**Arabidopsis thaliana Metalloenzyme domain-containing protein (At3g30841)**

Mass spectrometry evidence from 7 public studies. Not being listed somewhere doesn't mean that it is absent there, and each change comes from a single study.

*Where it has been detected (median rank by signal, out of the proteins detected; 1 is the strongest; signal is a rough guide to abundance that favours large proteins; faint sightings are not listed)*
leaf | no. 2000 of 4300 (1 study)
leaf epidermis (Arabidopsis thaliana with Fusarium graminearum) | no. 1900 of 3600 (1 study)
root | no. 2900 of 7100 (2 studies, 2800 to 3000)
leaf epidermis | no. 2100 of 3700 (1 study)
seedling | no. 2900 of 5000 (2 studies, 2600 to 3200)

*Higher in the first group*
nitrogen starvation vs control with nitrogen, in Arabidopsis thaliana Col-0 plants: 2.2× (n=4)
nitrogen starvation vs control with nitrogen, in atg7 knockout, in Arabidopsis thaliana plants: 1.6× (n=4)
carbon starvation vs control with carbon, in atg8 nine-gene mutant, in Arabidopsis thaliana plants: 1.5× (n=4)

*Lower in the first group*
10 mM KNO3 vs 1 mM KNO3, in Col-0 wild type, in roots of 11-day-old Arabidopsis thaliana seedlings: 3.1× (n=4)